## Mapkap1, Target of rapamycin complex 2 subunit MAPKAP1 in Mus musculus

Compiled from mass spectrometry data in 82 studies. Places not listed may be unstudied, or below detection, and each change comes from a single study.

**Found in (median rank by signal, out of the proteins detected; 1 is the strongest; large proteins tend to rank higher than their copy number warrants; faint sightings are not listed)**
Hepa 1-6 cells  #1300 of 7800 (1 study)
primary neurons  #1600 of 9200 (1 study)
full-grown oocytes  #2100 of 3800 (2 studies, 2000 to 2200)
oocytes and preimplantation embryos  #1800 of 2600 (1 study)
spermatocytes  #3000 of 7000 (1 study)
MII oocytes  #2600 of 5200 (2 studies, 1900 to 3400)
oocytes  #2200 of 3700 (5 studies, 640 to 2900)
late 2-cell embryo  #2900 of 5200 (2 studies, 2100 to 3600)
podocytes  #3500 of 7400 (1 study)
testis  #4000 of 9600 (2 studies, 2700 to 5200)
primary myoblasts  #3200 of 6000 (1 study)
olfactory bulb  #3100 of 5200 (2 studies, 1600 to 4600)
dorsal root ganglion  #4200 of 8800 (2 studies, 3100 to 5300)
lung  #3600 of 6600 (3 studies, 3200 to 5700)
glomeruli  #4400 of 9700 (1 study)
spinal cord macrophages  #4300 of 8400 (1 study)
iKras PDAC cells  #3300 of 5100 (1 study)
liver  #4000 of 7000 (13 studies, middle half 3600 to 4900)
mini-oocytes  #3700 of 6000 (1 study)
microglia  #4400 of 8500 (2 studies, 4100 to 4800)
LLC cells  #3600 of 5500 (1 study)
embryonic stem cells  #3700 of 5800 (2 studies, 2700 to 4800)
striatum  #4400 of 7700 (2 studies, 4300 to 4500)
CD8+ T cells  #4400 of 7400 (2 studies, 4200 to 4600)
brain  #4500 of 7600 (5 studies, 4400 to 4900)
cytotoxic T cells  #4200 of 6600 (1 study)
kidney tubules  #4200 of 6600 (1 study)
embryonic fibroblasts  #4700 of 7900 (4 studies, 3600 to 5700)
kidney  #5500 of 11000 (1 study)
thalamus  #5000 of 8800 (1 study)
thoracic aorta  #4800 of 7900 (1 study)
small intestine  #4500 of 6900 (1 study)
bone marrow-derived macrophages  #4800 of 7800 (3 studies, 3400 to 5300)
cerebral cortex  #4800 of 7600 (2 studies, 4300 to 5300)
cortical neurons  #5100 of 8600 (1 study)
ML-1 cells  #4600 of 7000 (1 study)
hippocampal neurons  #5000 of 8000 (1 study)
bone marrow inflammatory monocytes  #4600 of 6700 (1 study)
spermatogonia  #4800 of 7300 (1 study)
retina  #4900 of 7300 (1 study)
hippocampus  #4900 of 7200 (4 studies, 4400 to 5300)
BV-2 cells  #5300 of 8100 (1 study)

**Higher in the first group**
TLR9 ligand added vs none, in wild-type B cells stimulated with anti-IgM and anti-CD40, in splenic CD23+ B cells from mice, purified and stimulated in vitro: 1.5× (n=4)
TLR9 ligand added vs none, in Rock1 knockout B cells stimulated with anti-IgM and anti-CD40, in splenic CD23+ B cells from mice, purified and stimulated in vitro: 1.4× (n=4)
T-cadherin siRNA vs control siRNA, in C2C12 mouse myotubes: 1.6× (n=4)
round spermatids vs late diplotene spermatocytes, in sorted male germ cells from mouse testis: 1.9× (n=3)

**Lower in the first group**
anti-CD40 (40 h) vs naive, in B cells purified from lymph nodes of adult C57BL/6 mice: 2.3× (n=3)
anti-IgM (40 h) vs naive, in B cells purified from lymph nodes of adult C57BL/6 mice: 2.8× (n=3)
anti-IgM + anti-CD40 (40 h) vs naive, in B cells purified from lymph nodes of adult C57BL/6 mice: 2.3× (n=3)
anti-IgM + anti-CD40 + IL-4 (40 h) vs naive, in B cells purified from lymph nodes of adult C57BL/6 mice: 2.1× (n=3)
wild-type C. rodentium-attached cells (6 dpi) vs uninfected, in EpCAM+ colonic epithelial cells sorted from distal colon of C57BL/6 mice: 1.4× (n=3)
CRM12 C. rodentium-attached cells (6 dpi) vs uninfected, in EpCAM+ colonic epithelial cells sorted from distal colon of C57BL/6 mice: 1.4× (n=3)
Lonp1 siRNA knockdown (48 h) vs non-targeting siRNA, in immortalized mouse embryonic fibroblasts: quantified only in control (n=3)
LPS (6 h) vs untreated, in immortalized mouse macrophages (wild type): 5× (n=3)
LPS (24 h) vs untreated, in immortalized mouse macrophages (wild type): 3.4× (n=3)
4F mini-oocytes (day 21) vs in vivo fully grown oocytes, in oocyte-like cells (mini-oocytes) induced in culture from mouse embryonic stem cells vs fully grown oocytes collected from ovaries of mice: 3.6× (n=3)
8F mini-oocytes (day 21) vs in vivo fully grown oocytes, in oocyte-like cells (mini-oocytes) induced in culture from mouse embryonic stem cells vs fully grown oocytes collected from ovaries of mice: 4.1× (n=3)

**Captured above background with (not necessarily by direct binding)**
mTOR-OST pull-down vs wild-type untagged pull-down, both with IL-18 for 15 min, in Strep-Tactin pull-downs from in vitro activated primary NK cells of mTOR-One-Strep-tag knock-in mice vs Strep-Tactin pull-downs from in vitro activated primary NK cells of wild-type mice (untagged control): quantified only in mTOR IL-18 (n=3)

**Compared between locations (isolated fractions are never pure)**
kidney vs brain, in Mus musculus: 1.4× lower (n=2)
liver vs brain, in Mus musculus: 1.3× lower (n=2)

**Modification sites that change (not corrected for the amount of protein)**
S510 phosphorylation (Q8BKH7): ruxolitinib and EPO vs EPO alone, wild-type JAK2, in mouse Ba/F3 pro-B cells expressing JAK2: 1.9× lower (n=4)
S510 phosphorylation (Q8BKH7): day 3 vs day 1 after plating, Erk1 R84H, in mouse NIH3T3 cell clones stably expressing human Erk1: 3.6× lower (n=3)
S84+T86 phosphorylation (Q8BKH7): TrkC D240A;D242A knock-in vs wild type, in cortex of 4-6 week-old mice: 1.3× higher (n=4)